## Protein content of mouse lung tumour-derived cells carrying Eml4-Alk variant 3, vehicle-treated (rows 1–204 of 2040)

Cells were derived from lung tumours in mice driven by variant 3 of the Eml4-Alk fusion, a variant that in patients tends to respond less well to ALK inhibitors. They were cultured with the DMSO vehicle only and lysed whole for label-free proteomics. Each replicate is a tumour-derived culture from a different mouse.

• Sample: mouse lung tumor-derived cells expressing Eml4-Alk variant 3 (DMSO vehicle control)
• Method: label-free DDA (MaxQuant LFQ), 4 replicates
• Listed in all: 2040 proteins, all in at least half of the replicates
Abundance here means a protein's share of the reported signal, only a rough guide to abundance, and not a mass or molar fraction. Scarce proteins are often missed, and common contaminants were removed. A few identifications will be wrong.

• Actb (Actin, cytoplasmic 1)  78000 ppm
• Ptma (Prothymosin alpha)  34000 ppm
• Vim (Vimentin)  32000 ppm
• H4c1 (Histone H4)  27000 ppm
• Hspa8 (Heat shock cognate 71 kDa protein)  23000 ppm
• Eef1a1 (Elongation factor 1-alpha 1)  21000 ppm
• Hsp90ab1 (Heat shock protein HSP 90-beta)  21000 ppm
• H2bc4/H2bc9 (Histone H2B type 1-C/E/G)  16000 ppm
• Anxa2 (Annexin A2)  14000 ppm
• Pkm (Pyruvate kinase PKM)  14000 ppm
• Ahnak (AHNAK nucleoprotein)  12000 ppm
• Krt8 (Keratin, type II cytoskeletal 8)  12000 ppm
• Ncl (Nucleolin)  9100 ppm
• Eno1 (Alpha-enolase)  9100 ppm
• Krt18 (Keratin, type I cytoskeletal 18)  8800 ppm
• Plec (Plectin)  8600 ppm
• Gapdh (Glyceraldehyde-3-phosphate dehydrogenase)  8600 ppm
• Flna (Filamin-A)  8100 ppm
• Tuba1b (Tubulin alpha-1B chain)  8100 ppm
• Myh9 (Myosin-9)  7800 ppm
• H3c2/H3c1/H3-3a/… (Histone H3.2)  7700 ppm
• Eef2 (Elongation factor 2)  7500 ppm
• Tubb4b (Tubulin beta-4B chain)  7100 ppm
• Hspd1 (60 kDa heat shock protein, mitochondrial)  7000 ppm
• Ywhaz (14-3-3 protein zeta/delta)  6600 ppm
• Hspa5 (Endoplasmic reticulum chaperone BiP)  6400 ppm
• Lmna (Prelamin-A/C)  6200 ppm
• Msn (Moesin)  6200 ppm
• Set (Protein SET)  5600 ppm
• Pdia3 (Protein disulfide-isomerase A3)  5200 ppm
• Ldha (L-lactate dehydrogenase A chain)  4900 ppm
• Ppia (Peptidyl-prolyl cis-trans isomerase A)  4600 ppm
• Eif4a1 (Eukaryotic initiation factor 4A-I)  4600 ppm
• Flnb (Filamin-B)  4000 ppm
• Actn4 (Alpha-actinin-4)  4000 ppm
• Aldoa (Fructose-bisphosphate aldolase A)  3900 ppm
• Eef1g (Elongation factor 1-gamma)  3800 ppm
• Pgk1 (Phosphoglycerate kinase 1)  3700 ppm
• Rps3a (Small ribosomal subunit protein eS1)  3700 ppm
• Ywhae (14-3-3 protein epsilon)  3600 ppm
• Rrbp1 (Ribosome-binding protein 1)  3600 ppm
• Hspa9 (Stress-70 protein, mitochondrial)  3400 ppm
• Rpl4 (Large ribosomal subunit protein uL4)  3400 ppm
• Hsp90aa1 (Heat shock protein HSP 90-alpha)  3400 ppm
• Atp5f1b (ATP synthase F(1) complex catalytic subunit beta, mitochondrial)  3400 ppm
• Rpl13 (Large ribosomal subunit protein eL13)  3400 ppm
• Npm1 (Nucleophosmin)  3300 ppm
• H1-4 (Histone H1.4)  3300 ppm
• Anxa5 (Annexin A5)  3300 ppm
• Vcp (Transitional endoplasmic reticulum ATPase)  3200 ppm
• Rps3 (Small ribosomal subunit protein uS3)  3100 ppm
• Rps4x (Small ribosomal subunit protein eS4)  3000 ppm
• Anxa3 (Annexin A3)  3000 ppm
• Atp5f1a (ATP synthase F(1) complex subunit alpha, mitochondrial)  2900 ppm
• Fasn (Fatty acid synthase)  2900 ppm
• Hnrnpa2b1 (Heterogeneous nuclear ribonucleoproteins A2/B1)  2900 ppm
• Ran (GTP-binding nuclear protein Ran)  2900 ppm
• Rpl6 (Large ribosomal subunit protein eL6)  2900 ppm
• Phgdh (D-3-phosphoglycerate dehydrogenase)  2900 ppm
• Pgam1 (Phosphoglycerate mutase 1)  2800 ppm
• Hnrnpa3 (Heterogeneous nuclear ribonucleoprotein A3)  2800 ppm
• Rps27a (Ubiquitin-ribosomal protein eS31 fusion protein)  2800 ppm
• Hist1h2ap/Hist1h2ao/Hist1h2an/… (Histone H2A type 1-P)  2800 ppm
• Prdx1 (Peroxiredoxin-1)  2700 ppm
• Rpl7a (Large ribosomal subunit protein eL8)  2700 ppm
• Hnrnpu (Heterogeneous nuclear ribonucleoprotein U)  2700 ppm
• Nme2 (Nucleoside diphosphate kinase B)  2600 ppm
• Cct8 (T-complex protein 1 subunit theta)  2600 ppm
• Hnrnpa1 (Heterogeneous nuclear ribonucleoprotein A1)  2500 ppm
• Rplp2 (Large ribosomal subunit protein P2)  2400 ppm
• Hmgb1 (High mobility group protein B1)  2400 ppm
• P4hb (Protein disulfide-isomerase)  2400 ppm
• Rps18 (Small ribosomal subunit protein uS13)  2400 ppm
• Krt19 (Keratin, type I cytoskeletal 19)  2400 ppm
• Tkt (Transketolase)  2400 ppm
• Hsp90b1 (Endoplasmin)  2400 ppm
• Cct3 (T-complex protein 1 subunit gamma)  2300 ppm
• Rpl7 (Large ribosomal subunit protein uL30)  2200 ppm
• Hnrnpm (Heterogeneous nuclear ribonucleoprotein M)  2200 ppm
• Cfl1 (Cofilin-1)  2100 ppm
• Rpl18 (Large ribosomal subunit protein eL18)  2100 ppm
• Uba1 (Ubiquitin-like modifier-activating enzyme 1)  2100 ppm
• Pabpc1 (Polyadenylate-binding protein 1)  2100 ppm
• Tubb5 (Tubulin beta-5 chain)  2100 ppm
• Ddx5 (Probable ATP-dependent RNA helicase DDX5)  2100 ppm
• Cct2 (T-complex protein 1 subunit beta)  2100 ppm
• Slc25a4 (ADP/ATP translocase 1)  2000 ppm
• Hspa4 (Heat shock 70 kDa protein 4)  2000 ppm
• Rpl29 (Large ribosomal subunit protein eL29)  2000 ppm
• Rpl5 (Large ribosomal subunit protein uL18)  2000 ppm
• Rack1 (Small ribosomal subunit protein RACK1)  2000 ppm
• Cse1l (Exportin-2)  2000 ppm
• Ybx1 (Y-box-binding protein 1)  1900 ppm
• Hnrnpk (Heterogeneous nuclear ribonucleoprotein K)  1900 ppm
• Anxa1 (Annexin A1)  1800 ppm
• Myof (Myoferlin)  1800 ppm
• H1-5 (Histone H1.5)  1800 ppm
• Cltc (Clathrin heavy chain 1)  1800 ppm
• Actn1 (Alpha-actinin-1)  1800 ppm
• Eif4g1 (Eukaryotic translation initiation factor 4, gamma 1)  1800 ppm
• Prep (Prolyl endopeptidase)  1800 ppm
• Rpl10a (Large ribosomal subunit protein uL1)  1800 ppm
• Rps9 (Small ribosomal subunit protein uS4)  1800 ppm
• Ezr (Ezrin)  1800 ppm
• Rpl3 (Large ribosomal subunit protein uL3)  1700 ppm
• Cct6a (T-complex protein 1 subunit zeta)  1700 ppm
• Rps2 (Small ribosomal subunit protein uS5)  1700 ppm
• Arhgdia (Rho GDP-dissociation inhibitor 1)  1600 ppm
• Eif3a (Eukaryotic translation initiation factor 3 subunit A)  1600 ppm
• Rpl14 (Large ribosomal subunit protein eL14)  1600 ppm
• Hnrnpc (Heterogeneous nuclear ribonucleoproteins C1/C2)  1600 ppm
• Rps8 (Small ribosomal subunit protein eS8)  1600 ppm
• Rps20 (Small ribosomal subunit protein uS10)  1600 ppm
• Rps6 (Small ribosomal subunit protein eS6)  1600 ppm
• Mdh2 (Malate dehydrogenase, mitochondrial)  1500 ppm
• Rpl8 (Large ribosomal subunit protein uL2)  1500 ppm
• Tcp1 (T-complex protein 1 subunit alpha)  1500 ppm
• Ddx21 (Nucleolar RNA helicase 2)  1500 ppm
• Cct5 (T-complex protein 1 subunit epsilon)  1500 ppm
• Tpi1 (Triosephosphate isomerase)  1500 ppm
• Calr (Calreticulin)  1500 ppm
• Cct4 (T-complex protein 1 subunit delta)  1500 ppm
• Tln1 (Talin-1)  1500 ppm
• Rps14 (Small ribosomal subunit protein uS11)  1500 ppm
• Naca (Nascent polypeptide-associated complex subunit alpha)  1500 ppm
• Pls3 (Plastin-3)  1400 ppm
• Rpl11 (Large ribosomal subunit protein uL5)  1400 ppm
• Ahcy (Adenosylhomocysteinase)  1400 ppm
• Rplp0 (Large ribosomal subunit protein uL10)  1400 ppm
• Mybbp1a (Myb-binding protein 1A)  1400 ppm
• Sptbn1 (Spectrin beta chain, non-erythrocytic 1)  1400 ppm
• H1-3 (Histone H1.3)  1400 ppm
• Atp1a1 (Sodium/potassium-transporting ATPase subunit alpha-1)  1400 ppm
• Rps5 (Small ribosomal subunit protein uS7)  1400 ppm
• Rpl15 (Large ribosomal subunit protein eL15)  1400 ppm
• Hnrnpf (Heterogeneous nuclear ribonucleoprotein F)  1300 ppm
• Kpnb1 (Importin subunit beta-1)  1300 ppm
• Anxa6 (Annexin)  1300 ppm
• Cct7 (T-complex protein 1 subunit eta)  1300 ppm
• Pfn1 (Profilin-1)  1300 ppm
• Rps11 (Small ribosomal subunit protein uS17)  1300 ppm
• Serpinb6 (Serpin B6)  1200 ppm
• Rpsa (Small ribosomal subunit protein uS2)  1200 ppm
• Rps15a (Small ribosomal subunit protein uS8)  1200 ppm
• Srsf1 (Serine/arginine-rich splicing factor 1)  1200 ppm
• Eef1d (Elongation factor 1-delta)  1200 ppm
• Sptan1 (Spectrin alpha chain, non-erythrocytic 1)  1200 ppm
• Nolc1 (Nucleolar and coiled-body phosphoprotein 1)  1200 ppm
• Impdh2 (Inosine-5'-monophosphate dehydrogenase 2)  1100 ppm
• Anp32a (Acidic leucine-rich nuclear phosphoprotein 32 family member A)  1100 ppm
• Lasp1 (LIM and SH3 domain protein 1)  1100 ppm
• Eprs1 (Bifunctional glutamate/proline--tRNA ligase)  1100 ppm
• Iqgap1 (Ras GTPase-activating-like protein IQGAP1)  1100 ppm
• Hnrnpab (Heterogeneous nuclear ribonucleoprotein A/B)  1100 ppm
• Rpl10/Rpl10l (Large ribosomal subunit protein uL16)  1100 ppm
• Sfpq (Splicing factor, proline- and glutamine-rich)  1100 ppm
• Rpl32 (Large ribosomal subunit protein eL32)  1100 ppm
• Vcl (Vinculin)  1100 ppm
• Pa2g4 (Proliferation-associated protein 2G4)  1100 ppm
• Srsf2 (Serine/arginine-rich splicing factor 2)  1100 ppm
• Rps16 (Small ribosomal subunit protein uS9)  1100 ppm
• Rpl27 (Large ribosomal subunit protein eL27)  1000 ppm
• Stip1 (Stress-induced-phosphoprotein 1)  1000 ppm
• Aldh2 (Aldehyde dehydrogenase, mitochondrial)  1000 ppm
• Tpt1 (Translationally-controlled tumor protein)  1000 ppm
• Dync1h1 (Cytoplasmic dynein 1 heavy chain 1)  1000 ppm
• Tpm3-rs7 (Tropomyosin 3, related sequence 7)  990 ppm
• Eif3b (Eukaryotic translation initiation factor 3 subunit B)  990 ppm
• H1-0 (Histone H1.0)  990 ppm
• Tcof1 (Treacle protein)  980 ppm
• Ddx3x/D1Pas1 (ATP-dependent RNA helicase DDX3X)  980 ppm
• Lgals1 (Galectin-1)  980 ppm
• Hnrnpl (Heterogeneous nuclear ribonucleoprotein L)  960 ppm
• Atic (Bifunctional purine biosynthesis protein ATIC)  950 ppm
• Rpl23a (Large ribosomal subunit protein uL23)  950 ppm
• Trim28 (Transcription intermediary factor 1-beta)  950 ppm
• Eif4b (Eukaryotic translation initiation factor 4B)  950 ppm
• Psat1 (Phosphoserine aminotransferase)  920 ppm
• Tpm1 (Tropomyosin 1, alpha)  910 ppm
• Rps7 (Small ribosomal subunit protein eS7)  870 ppm
• Nono (Non-POU domain-containing octamer-binding protein)  860 ppm
• Hmgb2 (High mobility group protein B2)  860 ppm
• Krt7 (Keratin, type II cytoskeletal 7)  850 ppm
• Wdr1 (WD repeat-containing protein 1)  840 ppm
• Rps23 (Small ribosomal subunit protein uS12)  830 ppm
• Snd1 (Staphylococcal nuclease domain-containing protein 1)  830 ppm
• Rpl19 (Large ribosomal subunit protein eL19)  820 ppm
• Calm3/Calm2/Calm1/… (Calmodulin-3)  820 ppm
• Dhx9 (ATP-dependent RNA helicase A)  820 ppm
• Hdlbp (Vigilin)  820 ppm
• Sod1 (Superoxide dismutase [Cu-Zn])  810 ppm
• Canx (Calnexin)  810 ppm
• Cap1 (Adenylyl cyclase-associated protein 1)  810 ppm
• Cttn (Src substrate cortactin)  810 ppm
• Ppp2r1a (Serine/threonine-protein phosphatase 2A 65 kDa regulatory subunit A alpha isoform)  800 ppm
• Lmnb1 (Lamin-B1)  800 ppm
• Cad (Multifunctional protein CAD)  800 ppm
• St13 (Hsc70-interacting protein)  800 ppm
• Gdi2 (Rab GDP dissociation inhibitor beta)  800 ppm
• Ganab (Neutral alpha-glucosidase AB)  790 ppm
• Rps13 (Small ribosomal subunit protein uS15)  780 ppm
• Srrm2 (Serine/arginine repetitive matrix protein 2)  770 ppm
• Nedd4 (E3 ubiquitin-protein ligase NEDD4)  760 ppm
• Eif3c (Eukaryotic translation initiation factor 3 subunit C)  760 ppm

Actin, prothymosin alpha, vimentin, histones and heat-shock chaperones are among the most abundant proteins. Keratins 8 and 18 are clearly present but well below vimentin, which suggests these adenocarcinoma-derived cells have a substantial mesenchymal character.